# hsps-1 Heat shock 70 kDa protein in Neurospora crassa

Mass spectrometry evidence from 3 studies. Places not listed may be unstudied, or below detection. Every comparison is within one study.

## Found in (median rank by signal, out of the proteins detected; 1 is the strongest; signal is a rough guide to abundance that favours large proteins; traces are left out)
conidia | no. 14 of 3600 (1 study)
mycelium | no. 20 of 3600 (1 study)
cultured cells | no. 19 of 3200 (2 studies, 17 to 21)